== Transmembrane GTPase fzo-1 (fzo-1), Caenorhabditis elegans [Q23424] ==

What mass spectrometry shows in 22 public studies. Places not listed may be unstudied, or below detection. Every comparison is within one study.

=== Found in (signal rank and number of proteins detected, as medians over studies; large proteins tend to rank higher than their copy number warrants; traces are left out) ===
whole animal — no. 1300 of 5000 (3 studies, 1200 to 1800)
young adult — no. 1400 of 5200 (2 studies, 1100 to 1600)
L4 larva — no. 2300 of 6000 (1 study)
whole organism — no. 1900 of 4100 (6 studies, 1100 to 2300)
whole body — no. 2200 of 5200 (6 studies, 880 to 2800)
gravid adult — no. 1800 of 3400 (1 study)
gonad — no. 1700 of 2500 (1 study)

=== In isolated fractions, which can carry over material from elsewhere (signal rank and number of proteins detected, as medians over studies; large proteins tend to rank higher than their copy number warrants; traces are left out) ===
whole animal, insoluble fraction — no. 1000 of 3900 (1 study)

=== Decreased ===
soluble fraction of lysate from non-synchronized hsp-17 deletion Caenorhabditis elegans heated at 37 °C | added Sip1 vs no added chaperone | 2.4x (n=4)

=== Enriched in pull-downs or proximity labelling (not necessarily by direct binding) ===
antiserum co-immunoprecipitations from lysate of mixed-stage Caenorhabditis elegans worms | Sip1 pull-down vs pre-immune serum control, at 20 °C | 3.1x (n=3)
antiserum co-immunoprecipitations from lysate of mixed-stage Caenorhabditis elegans worms | Hsp16.2 pull-down vs pre-immune serum control, at 20 °C | 3.9x (n=3)
anti-GFP immunoprecipitates from Caenorhabditis elegans animals | ENDU-2::EGFP pull-down vs control pull-down | quantified only in ENDU-2 IP (n=2)

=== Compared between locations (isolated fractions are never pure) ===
Caenorhabditis elegans | gonad vs intestine, tissue pooled from five worms | 2.6x higher (n=4)
Caenorhabditis elegans | gonad vs intestine | 7.1x higher (n=3)